== Glycine max LOC100777334 NTF2 domain-containing protein [C6TFP4] ==

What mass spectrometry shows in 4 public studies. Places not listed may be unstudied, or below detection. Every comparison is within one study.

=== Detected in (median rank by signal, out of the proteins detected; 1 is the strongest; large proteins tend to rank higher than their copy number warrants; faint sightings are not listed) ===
root	no. 530 of 5500 (1 study)
radicle	no. 550 of 3100 (1 study)
alternative protein food	no. 720 of 4300 (1 study)
tofu	no. 710 of 1300 (1 study)
miso (microbial community with Glycine max)	no. 710 of 1200 (1 study)